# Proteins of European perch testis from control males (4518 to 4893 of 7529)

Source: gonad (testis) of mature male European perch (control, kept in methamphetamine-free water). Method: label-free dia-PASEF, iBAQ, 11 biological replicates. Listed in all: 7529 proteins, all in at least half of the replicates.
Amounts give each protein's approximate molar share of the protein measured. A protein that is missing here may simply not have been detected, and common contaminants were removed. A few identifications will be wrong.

rank	gene_or_accession	description	share (ppm)	seen_in
4518	A0A6A5EK73	Metalloendopeptidase	7.4	11/11
4519	A0A484DB59	C2H2-type domain-containing protein	7.4	9/11
4520	EPR50_G00095100	Helically-extended SH3 domain-containing protein	7.4	11/11
4521	A0A6A5FEV3	Disintegrin and metalloproteinase domain-containing protein 10	7.3	11/11
4522	A0A6A5DUD6	Rap-GAP domain-containing protein	7.3	11/11
4523	A0A484CWI5	Phosphodiesterase	7.3	11/11
4524	A0A6A5EBK6	Calponin-homology (CH) domain-containing protein	7.3	11/11
4525	A0A6A5DNS6	Carboxylic ester hydrolase	7.3	10/11
4526	A0A484D8G7	AAA+ ATPase domain-containing protein	7.3	11/11
4527	A0A6A5DSJ8	C2H2-type domain-containing protein	7.3	10/11
4528	A0A6A5EIK2	Paired domain-containing protein	7.3	9/11
4529	A0A6A5EWW3	C2H2-type domain-containing protein	7.3	10/11
4530	A0A6A5EA51	poly(ADP-ribose) glycohydrolase	7.3	11/11
4531	PFLUV_G00216210	alpha-1,2-Mannosidase	7.3	9/11
4532	PFLUV_G00245530	BAH domain-containing protein	7.3	11/11
4533	A0A484D475	Contactin 1	7.3	10/11
4534	A0A6A5EVW5	Cyclic nucleotide-binding domain-containing protein	7.3	11/11
4535	PFLUV_G00231380	Amino acid transporter	7.3	8/11
4536	A0A6A5E484	Calcium-transporting ATPase	7.3	11/11
4537	EPR50_G00143790	receptor protein-tyrosine kinase	7.3	10/11
4538	PFLUV_G00172130	Ataxin-2 C-terminal domain-containing protein	7.3	10/11
4539	A0A6A5FFF7	SLIT-ROBO Rho GTPase-activating protein 2	7.3	11/11
4540	A0A484D1C4	FAM65 N-terminal domain-containing protein	7.3	11/11
4541	A0A484D7V6	Phosphoinositide phospholipase C	7.3	11/11
4542	A0A484DCG7	Leucine zipper, tumor suppressor family member 3b	7.3	11/11
4543	A0A6A5EIR0	Rab5 GDP/GTP exchange factor-like	7.3	10/11
4544	EPR50_G00085960	UNC-45/Cro1/She4 central domain-containing protein	7.3	10/11
4545	A0A484CRI6	Tripartite motif-containing protein 54	7.3	9/11
4546	A0A484DE18	Sphingomyelin phosphodiesterase 4	7.3	11/11
4547	A0A6A5FIZ9	Nondiscriminating glutamyl-tRNA synthetase EARS2, mitochondrial	7.3	10/11
4548	A0A6A5FAI0	V-type proton ATPase subunit a	7.3	9/11
4549	A0A6A5EKW0	Codanin-1 C-terminal domain-containing protein	7.3	10/11
4550	PFLUV_G00170540	G-protein coupled receptors family 2 profile 2 domain-containing protein	7.3	11/11
4551	PFLUV_G00169260	Ig-like domain-containing protein	7.3	11/11
4552	PFLUV_G00249090	PB1 domain-containing protein	7.3	8/11
4553	A0A484DGT4	Protein moonraker	7.3	10/11
4554	PFLUV_G00270920	E3 ubiquitin-protein ligase TRIM32	7.3	11/11
4555	A0A6A5FF04	Mitogen-activated protein kinase	7.3	8/11
4556	EPR50_G00184210	Exocyst complex component Sec3 PIP2-binding N-terminal domain-containing protein	7.3	7/11
4557	A0A6A5E6T5	THAP domain-containing protein 1	7.3	11/11
4558	PFLUV_G00077810	Fibrinogen C-terminal domain-containing protein	7.3	9/11
4559	A0A6A5EMA8	Homeobox domain-containing protein	7.3	11/11
4560	EPR50_G00114530	Tubulin polyglutamylase TTLL4	7.3	11/11
4561	A0A6A5F7U1	Uncharacterized protein	7.3	8/11
4562	A0A484D648	Nephrocystin-4	7.3	10/11
4563	A0A6A5F9J2	Bromodomain and PHD finger-containing protein 3	7.3	10/11
4564	A0A484CT21	Rho guanine nucleotide exchange factor 2	7.3	9/11
4565	PFLUV_G00093350	DDE Tnp4 domain-containing protein	7.3	9/11
4566	A0A484CZI0	TGF-beta family profile domain-containing protein	7.3	10/11
4567	EPR50_G00085780	PHD and RING finger domain-containing protein 1	7.3	11/11
4568	A0A6A5F9M3	DGCR8 microprocessor complex subunit	7.3	9/11
4569	A0A484CMR7	Mediator of RNA polymerase II transcription subunit 25	7.3	11/11
4570	PFLUV_G00127140	Cadherin domain-containing protein	7.3	11/11
4571	EPR50_G00088610	Ubiquitin carboxyl-terminal hydrolase	7.3	10/11
4572	EPR50_G00138780	Schwannomin interacting protein 1 C-terminal domain-containing protein	7.3	10/11
4573	A0A484D9H7	Pachytene checkpoint protein 2 homolog	7.3	11/11
4574	A0A6A5EFD6	protein-tyrosine-phosphatase	7.3	11/11
4575	A0A484C7S5	RUN domain-containing protein	7.3	9/11
4576	EPR50_G00114010	Uncharacterized protein	7.3	11/11
4577	EPR50_G00058790	MANSC domain-containing protein	7.3	11/11
4578	A0A484CPW6	Histone-lysine N-methyltransferase ASH1L	7.3	11/11
4579	A0A6A5FIZ4	Homeobox domain-containing protein	7.3	11/11
4580	PFLUV_G00181410	Myosin-11	7.3	11/11
4581	PFLUV_G00178290	Fibrillar collagen NC1 domain-containing protein	7.3	11/11
4582	A0A484DKE8	GTP-binding protein 1	7.2	10/11
4583	A0A484CZK9	Serine aminopeptidase S33 domain-containing protein	7.2	10/11
4584	PFLUV_G00260020	Rho-GAP domain-containing protein	7.2	11/11
4585	PFLUV_G00096740	Myb-like domain-containing protein	7.2	10/11
4586	A0A6A5FD71	Protein O-linked-mannose beta-1,4-N-acetylglucosaminyltransferase 2	7.2	11/11
4587	EPR50_G00000690	C2H2-type domain-containing protein	7.2	11/11
4588	PFLUV_G00026730	GLTSCR protein conserved domain-containing protein	7.2	11/11
4589	A0A484CRR7	PDZ domain-containing protein	7.2	10/11
4590	EPR50_G00174770	Amino acid transporter	7.2	11/11
4591	A0A484D5H0	Cystic fibrosis transmembrane conductance regulator	7.2	11/11
4592	PFLUV_G00148940	Trichohyalin-like	7.2	11/11
4593	A0A6A5FJI3	Anaphase-promoting complex subunit 4 WD40 domain-containing protein	7.2	9/11
4594	A0A484DKV2	Histone PARylation factor 1	7.2	10/11
4595	A0A484CZE1	Calponin-homology (CH) domain-containing protein	7.2	10/11
4596	A0A484CYZ3	Metalloendopeptidase OMA1, mitochondrial	7.2	10/11
4597	PFLUV_G00077650	Endosome-associated-trafficking regulator 1	7.2	8/11
4598	A0A6A5F8U6	[histone H3]-lysine(4) N-methyltransferase	7.2	11/11
4599	PFLUV_G00206500	AIG1-type G domain-containing protein	7.2	8/11
4600	EPR50_G00008460	BRCT domain-containing protein	7.2	11/11
4601	A0A6A5EKH2	LIM zinc-binding domain-containing protein	7.2	11/11
4602	PFLUV_G00216090	DNA-dependent metalloprotease SPRTN	7.2	11/11
4603	A0A6A5DWD8	Sterol regulatory element-binding protein 1	7.2	11/11
4604	A0A484DGY9	6-phosphofructo-2-kinase domain-containing protein	7.2	10/11
4605	EPR50_G00224560	Spindle and centriole-associated protein 1	7.2	11/11
4606	A0A6A5FDU4	Bromodomain-containing protein 1	7.2	11/11
4607	A0A484C6U1	PEHE domain-containing protein	7.2	11/11
4608	EPR50_G00233800	Calponin-homology (CH) domain-containing protein	7.2	8/11
4609	EPR50_G00210490	RING-type domain-containing protein	7.2	11/11
4610	EPR50_G00058810	XPG N-terminal domain-containing protein	7.1	11/11
4611	A0A6A5EEB6	Uncharacterized protein	7.1	11/11
4612	EPR50_G00043500	Dynein heavy chain 1, axonemal	7.1	11/11
4613	PFLUV_G00238130	H/ACA ribonucleoprotein complex subunit DKC1	7.1	8/11
4614	PFLUV_G00059460	RNA-binding protein 15	7.1	10/11
4615	PFLUV_G00036840	ZP domain-containing protein	7.1	10/11
4616	EPR50_G00062730	Uncharacterized protein	7.1	10/11
4617	PFLUV_G00206530	AIG1-type G domain-containing protein	7.1	7/11
4618	A0A6A5FSA7	Carbohydrate sulfotransferase	7.1	10/11
4619	A0A6A5E4Y2	Translation initiation factor eIF2B subunit gamma	7.1	9/11
4620	A0A484DES5	PR domain zinc finger protein 8	7.1	10/11
4621	EPR50_G00103120	Uncharacterized protein	7.1	11/11
4622	A0A6A5FC37	Dynamin-type G domain-containing protein	7.1	11/11
4623	PFLUV_G00195890	Single-minded homolog 2	7.1	11/11
4624	EPR50_G00190370	Headcase middle domain-containing protein	7.1	11/11
4625	A0A6A5FQF0	Ras-associating and dilute domain-containing protein	7.1	11/11
4626	EPR50_G00092690	C2H2-type domain-containing protein	7.1	11/11
4627	A0A484D1T6	Ig-like domain-containing protein	7.1	11/11
4628	A0A6A5FKD1	Myosin tail domain-containing protein	7.1	11/11
4629	A0A484D5R7	Uncharacterized protein	7.1	11/11
4630	PFLUV_G00102810	Translin-associated factor X-interacting protein 1 N-terminal domain-containing protein	7.1	11/11
4631	A0A6A5DUU9	Splicing factor 45	7.1	10/11
4632	A0A484DFR2	Timeless N-terminal domain-containing protein	7.1	11/11
4633	A0A6A5FRG4	Fascin domain-containing protein	7.1	10/11
4634	PFLUV_G00180360	Rab-GAP TBC domain-containing protein	7.1	11/11
4635	A0A6A5FPV6	BTB domain-containing protein	7.1	11/11
4636	PFLUV_G00076060	Calx-beta domain-containing protein	7.1	11/11
4637	PFLUV_G00230570	A kinase-anchoring proteins AKAP-5 and AKAP-12 calmodulin (CaM)-binding domain-containing protein	7.1	11/11
4638	A0A484DKQ3	C3H1-type domain-containing protein	7.1	11/11
4639	PFLUV_G00013250	C2H2-type domain-containing protein	7.1	11/11
4640	Q9W6N1	protein-lysine 6-oxidase	7.1	8/11
4641	EPR50_G00075460	Nuclear receptor coactivator 6 TRADD-N domain-containing protein	7.1	11/11
4642	PFLUV_G00156980	[histone H3]-lysine(4) N-methyltransferase	7.1	11/11
4643	A0A6A5EBQ0	HTH La-type RNA-binding domain-containing protein	7.1	11/11
4644	A0A6A5FF67	Tyrosine--tRNA ligase	7.1	11/11
4645	EPR50_G00042980	Membrane-associated guanylate kinase, WW and PDZ domain-containing protein 1	7	11/11
4646	PFLUV_G00025500	Rho-GAP domain-containing protein	7	11/11
4647	A0A6A5ESX5	Junctional cadherin 5 associated a	7	11/11
4648	PFLUV_G00198820	PIPK domain-containing protein	7	11/11
4649	EPR50_G00104350	ABC transporter domain-containing protein	7	11/11
4650	A0A484C2J2	Amino acid transporter transmembrane domain-containing protein	7	11/11
4651	PFLUV_G00230450	DUF4549 domain-containing protein	7	11/11
4652	PFLUV_G00149660	A-kinase anchor 110kDa C-terminal domain-containing protein	7	11/11
4653	A0A484DF26	DH domain-containing protein	7	11/11
4654	PFLUV_G00262860	C2H2-type domain-containing protein	7	11/11
4655	A0A6A5EJJ0	Polypeptide N-acetylgalactosaminyltransferase	7	11/11
4656	EPR50_G00104360	Uncharacterized protein	7	11/11
4657	A0A6A5FBL4	Crumbs cell polarity complex component 1	7	11/11
4658	A0A6A5EGN9	Nucleolar protein 10	7	10/11
4659	PFLUV_G00219780	Kinesin motor domain-containing protein	7	11/11
4660	A0A6A5FH94	FAST kinase domain-containing protein 4	7	10/11
4661	PFLUV_G00003790	Chromo domain-containing protein	7	9/11
4662	A0A484C873	Forkhead box protein N3	7	11/11
4663	A0A6A5FSA8	RING-type E3 ubiquitin transferase	7	11/11
4664	PFLUV_G00273650	Ig-like domain-containing protein	7	8/11
4665	A0A484C5U5	ABC transporter domain-containing protein	7	9/11
4666	A0A6A5E526	Uncharacterized protein	7	11/11
4667	A0A6A5FM06	PGC-1 and ERR-induced regulator in muscle protein 1	7	11/11
4668	EPR50_G00024320	Zinc finger and BTB domain containing 16b	7	11/11
4669	EPR50_G00204290	ELYS-like domain-containing protein	7	9/11
4670	EPR50_G00028330	WW domain-containing protein	7	11/11
4671	A0A6A5FKZ0	GRAM domain-containing protein	7	11/11
4672	A0A484CC37	CARD domain-containing protein	7	11/11
4673	EPR50_G00230490	Fatty acyl-CoA reductase	7	9/11
4674	PFLUV_G00273880	Microtubule-associated protein	7	11/11
4675	A0A6A5ET94	Mitogen-activated protein kinase 15	7	11/11
4676	A0A484D9W8	Glucocorticoid-induced transcript 1 protein	7	11/11
4677	PFLUV_G00086200	Fork-head domain-containing protein	7	8/11
4678	A0A484D4C4	RNA helicase	7	11/11
4679	PFLUV_G00218670	C2H2-type domain-containing protein	7	11/11
4680	A0A484DE90	TATA-binding protein interacting (TIP20) domain-containing protein	7	10/11
4681	PFLUV_G00218480	non-specific serine/threonine protein kinase	7	11/11
4682	PFLUV_G00164300	IRS-type PTB domain-containing protein	7	11/11
4683	A0A484DBF5	Protein CUSTOS	6.9	11/11
4684	EPR50_G00009940	Core shell protein Gag P30 domain-containing protein	6.9	11/11
4685	PFLUV_G00258480	Uncharacterized protein	6.9	11/11
4686	A0A6A5FKC6	Myosin-Ie	6.9	11/11
4687	A0A484CX54	DNA polymerase alpha subunit B	6.9	11/11
4688	EPR50_G00140030	UDENN FNIP1/2-type domain-containing protein	6.9	11/11
4689	A0A6A5EBG5	PDZ domain-containing protein	6.9	11/11
4690	A0A6A5DN89	Adenosine deaminase RNA specific B2 (inactive)	6.9	10/11
4691	PFLUV_G00184500	IF rod domain-containing protein	6.9	9/11
4692	A0A6A5ENJ4	OBG-type G domain-containing protein	6.9	7/11
4693	PFLUV_G00169130	Serine protease	6.9	11/11
4694	A0A6A5EKD8	Pantothenate kinase 2	6.9	11/11
4695	A0A6A5ELX2	Transporter associated with antigen processing, subunit type a	6.9	11/11
4696	EPR50_G00180840	ZBR-type domain-containing protein	6.9	9/11
4697	EPR50_G00108320	TIR domain-containing protein	6.9	9/11
4698	A0A6A5ES47	BCL-6 corepressor PCGF1 binding domain-containing protein	6.9	11/11
4699	A0A6A5EGX5	CAP-Gly domain-containing protein	6.9	10/11
4700	A0A484DBB3	UDENN domain-containing protein	6.9	11/11
4701	A0A484C1I0	Protein kinase domain-containing protein	6.9	11/11
4702	A0A484D5V6	Serine aminopeptidase S33 domain-containing protein	6.9	10/11
4703	EPR50_G00067660	BTB domain-containing protein	6.9	11/11
4704	A0A484C2C9	Microtubule-associated protein	6.9	10/11
4705	A0A484CQ92	MYND-type domain-containing protein	6.9	11/11
4706	EPR50_G00088060	Chromosome passenger complex (CPC) protein INCENP N-terminal domain-containing protein	6.9	10/11
4707	A0A6A5EYR3	Calx-beta domain-containing protein	6.9	11/11
4708	EPR50_G00117230	CW-type domain-containing protein	6.9	11/11
4709	A0A6A5FJ00	Contactin 4	6.9	11/11
4710	A0A6A5E6T7	Serine/threonine protein phosphatase 2A regulatory subunit	6.9	11/11
4711	A0A6A5FQA6	RAB guanine nucleotide exchange factor (GEF) 1, like	6.9	10/11
4712	A0A484C0P4	Phospholipid-transporting ATPase	6.9	11/11
4713	PFLUV_G00125020	MAP7 domain-containing protein 3	6.9	11/11
4714	A0A484CV74	MSP domain-containing protein	6.9	10/11
4715	EPR50_G00046140	tRNA (uracil(54)-C(5))-methyltransferase	6.9	10/11
4716	A0A484DGE2	DUF3715 domain-containing protein	6.9	11/11
4717	A0A6A5DTS8	Proline dehydrogenase	6.9	9/11
4718	KATNB1	Katanin p80 WD40 repeat-containing subunit B1	6.9	11/11
4719	A0A6A5DWV6	Mitochondrial Rho GTPase	6.9	10/11
4720	A0A484C023	Solute carrier family 12 member 7-like	6.9	10/11
4721	A0A6A5FAG5	Uncharacterized protein	6.9	10/11
4722	A0A6A5F049	FH2 domain-containing protein	6.9	11/11
4723	EPR50_G00071550	THAP-type domain-containing protein	6.9	9/11
4724	PFLUV_G00014350	E3 ubiquitin-protein ligase	6.9	11/11
4725	A0A6A5F5V5	AMP deaminase	6.8	10/11
4726	A0A6A5ETW3	malate synthase	6.8	10/11
4727	A0A6A5FEW8	Tripartite motif-containing protein 66	6.8	11/11
4728	A0A6A5FPP0	Suppressor of white apricot N-terminal domain-containing protein	6.8	11/11
4729	A0A6A5EVQ3	Protein NDNF	6.8	7/11
4730	A0A484D988	non-specific serine/threonine protein kinase	6.8	11/11
4731	PFLUV_G00101950	Gypsy retrotransposon integrase-like protein 1	6.8	11/11
4732	A0A484C2M5	NADPH oxidase organizer 1b	6.8	10/11
4733	A0A6A5EQJ3	Protein farnesyltransferase/geranylgeranyltransferase type-1 subunit alpha	6.8	9/11
4734	EPR50_G00129870	LIM zinc-binding domain-containing protein	6.8	11/11
4735	EPR50_G00081850	ubiquitinyl hydrolase 1	6.8	9/11
4736	A0A6A5EAV0	BTB domain-containing protein	6.8	10/11
4737	A0A6A5FLR6	C2H2-type domain-containing protein	6.8	11/11
4738	A0A484CAM3	DUF4657 domain-containing protein	6.8	11/11
4739	PFLUV_G00015000	EGF-like domain-containing protein	6.8	9/11
4740	PFLUV_G00242030	Helicase ATP-binding domain-containing protein	6.8	10/11
4741	A0A484CEW0	Vang-like protein	6.8	11/11
4742	A0A484DS92	PLAC domain-containing protein	6.8	11/11
4743	EPR50_G00228450	SH3 domain-containing protein	6.8	11/11
4744	EPR50_G00202300	Ig-like domain-containing protein	6.8	11/11
4745	EPR50_G00183400	ribonuclease H	6.8	11/11
4746	A0A484CA15	Phospholipid-transporting ATPase	6.8	11/11
4747	EPR50_G00135520	Uncharacterized protein	6.8	11/11
4748	PFLUV_G00245260	Speckle targeted PIP5K1A-regulated poly(A) polymerase	6.8	11/11
4749	A0A6A5F1M2	SH3 domain-binding protein 5	6.8	10/11
4750	A0A484D0U1	DEP domain-containing protein	6.8	11/11
4751	A0A484C7J5	Rab-GAP TBC domain-containing protein	6.8	10/11
4752	A0A484DEY3	Uncharacterized protein	6.8	11/11
4753	A0A484C3Q2	HAP1 N-terminal domain-containing protein	6.8	11/11
4754	PFLUV_G00217080	C2H2-type domain-containing protein	6.8	11/11
4755	A0A484CXU3	Synaptopodin	6.8	11/11
4756	A0A484D331	Tyrosine-protein kinase receptor	6.8	11/11
4757	EPR50_G00019030	LIM zinc-binding domain-containing protein	6.8	11/11
4758	A0A6A5FPL6	RNA helicase	6.8	11/11
4759	A0A484CF48	RGS domain-containing protein	6.8	9/11
4760	A0A6A5EWN0	Histone deacetylase interacting domain-containing protein	6.8	11/11
4761	EPR50_G00189510	Uncharacterized protein	6.8	11/11
4762	A0A484D1E7	Uncharacterized protein	6.8	9/11
4763	A0A6A5E7W3	SLIT-ROBO Rho GTPase-activating protein 1	6.8	11/11
4764	A0A6A5E983	E3 ubiquitin-protein ligase	6.8	11/11
4765	PFLUV_G00022060	Ig-like domain-containing protein	6.8	8/11
4766	A0A6A5EFA6	Leucine zipper protein 1	6.8	11/11
4767	A0A6A5ETL4	RING-type E3 ubiquitin transferase	6.8	11/11
4768	A0A6A5FR62	NAD-dependent protein deacetylase	6.8	8/11
4769	A0A6A5FE65	Glutamate receptor	6.8	11/11
4770	A0A6A5ECU8	RAS guanyl-releasing protein 2	6.7	10/11
4771	A0A6A5EZT7	DnaJ homolog subfamily A member 3, mitochondrial	6.7	11/11
4772	A0A484CAN7	SH3 domain-containing protein	6.7	11/11
4773	PFLUV_G00244470	Ankyrin repeat and fibronectin type-III domain-containing protein 1-like	6.7	11/11
4774	EPR50_G00203170	Coiled-coil domain-containing protein 9B	6.7	10/11
4775	A0A484CMC8	Integrator complex subunit 1 RPB2-binding domain-containing protein	6.7	11/11
4776	A0A6A5EV72	DCN1-like protein	6.7	7/11
4777	A0A6A5FHU1	Ubiquitin carboxyl-terminal hydrolase 4	6.7	11/11
4778	EPR50_G00210200	SUN domain-containing protein	6.7	10/11
4779	A0A484C480	Lymphoid-restricted membrane protein	6.7	11/11
4780	A0A484BZ51	Myosin-binding protein C, slow-type	6.7	11/11
4781	A0A6A5E2Y6	non-specific serine/threonine protein kinase	6.7	11/11
4782	A0A484D800	IF rod domain-containing protein	6.7	11/11
4783	A0A484DM14	Caskin-1-like	6.7	11/11
4784	A0A6A5F144	LIM zinc-binding domain-containing protein	6.7	11/11
4785	A0A6A5FGQ0	Exostosin GT47 domain-containing protein	6.7	11/11
4786	PFLUV_G00002500	Cell division control protein	6.7	10/11
4787	A0A484CYM0	FAM193 C-terminal domain-containing protein	6.7	10/11
4788	A0A6A5DXE5	Lysine-specific demethylase	6.7	11/11
4789	A0A484C8E8	SAP domain-containing protein	6.7	9/11
4790	A0A6A5F0Q6	PDZ domain-containing protein	6.7	11/11
4791	EPR50_G00080960	Calcium-transporting ATPase	6.7	11/11
4792	A0A6A5F188	FYVE-type domain-containing protein	6.7	11/11
4793	A0A6A5EPR4	mRNA decay activator protein ZFP36	6.7	10/11
4794	A0A484CKD6	Uncharacterized protein	6.7	10/11
4795	A0A484CZ06	Rho GTPase-activating protein 39	6.7	11/11
4796	EPR50_G00102270	S1 motif domain-containing protein	6.7	11/11
4797	EPR50_G00014110	Small acidic protein-like domain-containing protein	6.7	11/11
4798	A0A484CLV7	Rho-GAP domain-containing protein	6.7	10/11
4799	A0A484DHV0	Cyclin-L1	6.7	11/11
4800	A0A484CIU7	TNFR-Cys domain-containing protein	6.7	8/11
4801	EPR50_G00178040	DNA excision repair protein ERCC-6	6.7	11/11
4802	EPR50_G00167230	GPI ethanolamine phosphate transferase 3	6.7	11/11
4803	PFLUV_G00221220	Prolyl endopeptidase	6.7	10/11
4804	A0A484DLV2	Arf-GAP with coiled-coil, ANK repeat and PH domain-containing protein	6.7	10/11
4805	A0A484DKN1	Septin-type G domain-containing protein	6.7	11/11
4806	A0A6A5DPE2	Metastasis-associated protein MTA3	6.7	10/11
4807	A0A484DME6	Replication factor C subunit 1	6.7	11/11
4808	A0A6A5FIH8	Cadherin domain-containing protein	6.7	11/11
4809	A0A484D402	Ig-like domain-containing protein	6.7	11/11
4810	A0A484D538	Cortactin-binding protein-2 N-terminal domain-containing protein	6.7	10/11
4811	A0A484DMU7	FIP-RBD domain-containing protein	6.7	11/11
4812	A0A484C141	Cadherin domain-containing protein	6.7	10/11
4813	A0A6A5FDM2	SP-RING-type domain-containing protein	6.7	10/11
4814	A0A6A5EID7	DDHD domain-containing protein	6.7	10/11
4815	A0A6A5EZX2	G-patch domain-containing protein	6.7	10/11
4816	A0A6A5ENR2	Tubulin alpha chain	6.7	10/11
4817	A0A484DN11	protein-tyrosine-phosphatase	6.7	11/11
4818	A0A484CAZ0	Netrin-1	6.7	11/11
4819	A0A484DCQ2	UmuC domain-containing protein	6.6	11/11
4820	A0A484DB50	Bromodomain-containing protein 3	6.6	11/11
4821	PFLUV_G00098640	Glycoside hydrolase family 65 central catalytic domain-containing protein	6.6	11/11
4822	PFLUV_G00055230	Uncharacterized protein	6.6	11/11
4823	A0A6A5F705	RalBP1-associated Eps domain-containing protein 2	6.6	10/11
4824	A0A484D949	Ion transport domain-containing protein	6.6	10/11
4825	A0A6A5DTJ1	Glutamate receptor	6.6	11/11
4826	PFLUV_G00172250	E3 ubiquitin-protein ligase CHIP	6.6	9/11
4827	EPR50_G00208130	Nucleolar and spindle-associated protein 1	6.6	10/11
4828	PFLUV_G00167430	Solute carrier family 12 member 10, tandem duplicate 1	6.6	9/11
4829	EPR50_G00167140	Bromodomain-containing protein 3	6.6	10/11
4830	A0A484D7F9	MalT-like TPR region domain-containing protein	6.6	9/11
4831	EPR50_G00099150	RRM domain-containing protein	6.6	9/11
4832	EPR50_G00201110	E3 ubiquitin-protein ligase	6.6	11/11
4833	A0A484CK57	Trafficking protein particle complex 9	6.6	11/11
4834	A0A484CES8	Vertnin	6.6	11/11
4835	A0A6A5ECI5	Tetratricopeptide repeat protein 7 N-terminal domain-containing protein	6.6	11/11
4836	A0A6A5F0H3	Matrin-type domain-containing protein	6.6	11/11
4837	PFLUV_G00076920	Ig-like domain-containing protein	6.6	11/11
4838	A0A6A5E713	WW domain-containing protein	6.6	10/11
4839	A0A484CMA0	Rho GTPase-activating protein 26	6.6	11/11
4840	PFLUV_G00184330	IF rod domain-containing protein	6.6	11/11
4841	A0A6A5F3X8	NF-kappa-B-repressing factor	6.6	11/11
4842	A0A484DGA0	6-phosphofructo-2-kinase domain-containing protein	6.6	11/11
4843	A0A484CH00	GATOR complex protein NPRL3	6.6	10/11
4844	A0A6A5F7W0	C2H2-type domain-containing protein	6.6	11/11
4845	A0A6A5E9A5	RNA polymerase II-associated protein 3	6.6	11/11
4846	A0A6A5EHV0	protein-serine/threonine phosphatase	6.6	11/11
4847	A0A6A5EF12	Protein kinase domain-containing protein	6.6	11/11
4848	A0A484DK39	Neprilysin	6.6	11/11
4849	A0A484C6Y1	Round spermatid basic protein 1-like	6.6	11/11
4850	EPR50_G00167080	Protein turtle homolog A-like	6.6	11/11
4851	PFLUV_G00033240	Genetic suppressor element-like domain-containing protein	6.6	11/11
4852	PFLUV_G00211250	1-phosphatidylinositol 4,5-bisphosphate phosphodiesterase	6.6	10/11
4853	EPR50_G00031780	Exocyst complex component Sec6	6.6	11/11
4854	PFLUV_G00134550	Phosphodiesterase	6.6	11/11
4855	A0A6A5F494	EXS domain-containing protein	6.6	11/11
4856	A0A6A5E9D3	DNA mismatch repair proteins mutS family domain-containing protein	6.6	11/11
4857	A0A484CS80	Carboxylesterase type B domain-containing protein	6.6	10/11
4858	EPR50_G00239420	Diacylglycerol kinase	6.6	11/11
4859	PFLUV_G00191390	Major facilitator superfamily (MFS) profile domain-containing protein	6.6	10/11
4860	A0A6A5E2F1	BRCT domain-containing protein	6.6	10/11
4861	A0A6A5FCF5	Voltage-dependent L-type calcium channel subunit alpha	6.6	11/11
4862	EPR50_G00129430	Myosin motor domain-containing protein	6.6	11/11
4863	A0A6A5E7S6	Rho GTPase-activating protein 23-like	6.6	11/11
4864	A0A484C914	F-box domain-containing protein	6.6	10/11
4865	PFLUV_G00130060	DEP domain-containing protein	6.6	11/11
4866	EPR50_G00210000	Bardet-Biedl syndrome 1 N-terminal domain-containing protein	6.6	8/11
4867	EPR50_G00195690	C2H2-type domain-containing protein	6.6	11/11
4868	PFLUV_G00188640	PHD-type domain-containing protein	6.6	11/11
4869	EPR50_G00001100	Uncharacterized protein	6.6	11/11
4870	A0A484DNM9	Kinesin motor domain-containing protein	6.6	11/11
4871	EPR50_G00239230	HECT-type E3 ubiquitin transferase	6.6	11/11
4872	EPR50_G00165180	Sodium channel protein	6.6	10/11
4873	EPR50_G00107850	DNA/RNA non-specific endonuclease domain-containing protein	6.6	10/11
4874	A0A484DLV6	Protein FAM184A/B N-terminal domain-containing protein	6.6	11/11
4875	A0A6A5F2D4	Cadherin domain-containing protein	6.6	11/11
4876	A0A6A5FRB0	RNA polymerase II-associated factor 1 homolog	6.6	11/11
4877	EPR50_G00228110	HMG box domain-containing protein	6.6	11/11
4878	A0A6A5E912	PKD domain-containing protein	6.6	11/11
4879	A0A484C852	Zinc finger protein Pegasus	6.6	9/11
4880	A0A484CR47	Protein 4.1	6.5	11/11
4881	EPR50_G00016100	EGF-like domain-containing protein	6.5	11/11
4882	A0A6A5F3G9	Phosphodiesterase	6.5	11/11
4883	PFLUV_G00001080	non-specific serine/threonine protein kinase	6.5	11/11
4884	EPR50_G00010470	N-acetyltransferase domain-containing protein	6.5	11/11
4885	EPR50_G00227620	Ion transport domain-containing protein	6.5	11/11
4886	A0A6A5FPI0	Phosphodiesterase	6.5	11/11
4887	A0A6A5FHS9	Rho GTPase-activating protein 35	6.5	11/11
4888	EPR50_G00152510	Sema domain-containing protein	6.5	11/11
4889	EPR50_G00036550	APCDD1 domain-containing protein	6.5	11/11
4890	PFLUV_G00127580	G domain-containing protein	6.5	10/11
4891	EPR50_G00163090	PDZ domain-containing protein	6.5	11/11
4892	EPR50_G00114490	Trichohyalin-like	6.5	11/11
4893	A0A6A5EZ87	Protein kinase domain-containing protein	6.5	11/11